# Unc-84 homolog A (C. elegans) (UNC84A) in Homo sapiens

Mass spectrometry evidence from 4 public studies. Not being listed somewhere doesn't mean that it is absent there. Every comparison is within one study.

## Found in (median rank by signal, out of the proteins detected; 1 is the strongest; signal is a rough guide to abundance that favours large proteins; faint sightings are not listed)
craniopharyngioma [no. 880 of 5300 (1 study)]
T2 cells [no. 1500 of 4700 (1 study)]
urothelial cells [no. 3800 of 7500 (1 study)]
urothelial cells (Homo sapiens with BK polyomavirus) [no. 3800 of 7500 (1 study)]
renal proximal tubular epithelial cells [no. 4400 of 7500 (1 study)]
renal proximal tubular epithelial cells (Homo sapiens with BK polyomavirus) [no. 4400 of 7500 (1 study)]

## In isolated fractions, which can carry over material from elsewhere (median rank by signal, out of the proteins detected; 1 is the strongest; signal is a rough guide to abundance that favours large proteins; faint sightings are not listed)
RPE-1 cells, cell-derived extracellular matrix [no. 130 of 1200 (1 study)]